Polar metabolites in vehicle-treated 16D human prostate cancer xenografts in NSG mice (HILIC negative mode)

Human 16D prostate cancer cells were implanted subcutaneously with Matrigel in NSG mice, and the mice were given vehicle by oral gavage for 10 days. Tumour tissue was extracted in cold methanol. Anionic metabolites were then measured by hydrophilic-interaction LC-MS in negative ion mode.

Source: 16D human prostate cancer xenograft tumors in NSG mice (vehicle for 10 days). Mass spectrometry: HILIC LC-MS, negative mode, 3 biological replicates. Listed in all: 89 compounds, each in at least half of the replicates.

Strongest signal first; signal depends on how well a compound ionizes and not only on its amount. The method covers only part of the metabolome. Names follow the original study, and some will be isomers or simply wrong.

Lactic acid; Palmitic acid; Stearic acid; Glutamic acid; Taurine; Malic acid; Glutamine; Glutathione; Oleic acid; AMP; Ascorbic acid; Citric acid or Isocitric acid; Aspartic acid; Phosphate; Succinic acid; Phosphoethanolamine; 2-Hydroxyglutaric acid; UMP; Histidine; UDP-N-acetylglucosamine; Uric acid; Fumaric acid; ADP; Glycerol 3-phosphate; Arachidic acid; GABA; Tyrosine; CDP-ethanolamine.
ATP; Inosine; Tryptophan; Glutathione disulfide; CMP; Xylonic acid; cis-Aconitic acid; Glucose 6-phosphate; UDP-glucuronic acid; 2-Oxoglutaric acid; Fructose 6-phosphate; Glucose; Fructose 1,6-bisphosphate; Fructose; Orotic acid; Phosphocreatine; Hypotaurine; N-Acetylglutamic acid; Cytidine; Pentose phosphate; Phosphoglyceric acid; IMP; Sedoheptulose 7-phosphate; GDP; Dihydroxyacetone phosphate; dTMP; Quinolinic acid; NADH.
Saccharopine; UTP; Adenylosuccinic acid; Pyruvic acid; Cystine; CDP; N-Acetylglucosamine phosphate; Phosphoenolpyruvic acid; CoA; S-(2-Succinyl)cysteine; S-Adenosylhomocysteine; Guanosine; GTP; Argininosuccinic acid; Sorbitol; 6-Phosphogluconic acid; CTP; Xylulose; Glycineamide ribonucleotide; Carbamoylaspartic acid; Fructose 1-phosphate; Cysteine; Acetyl-CoA; S-(1,2-Dicarboxyethyl)glutathione; Dihydroorotic acid; Phosphoserine; dTTP; AICAR.
Phosphoribosylamine; XMP; FGAR; dCTP; CAIR.

Lactate, glutamate, taurine, malate, glutamine and glutathione are among the most intense signals, which is typical of a glycolytic tumour tissue. Most glycolytic and nucleotide intermediates give much weaker signals, and several purine-synthesis intermediates were not detected. Free palmitic and stearic acid rank very high, but such fatty acids are also common background signals in negative-mode LC-MS, so their apparent levels may be inflated.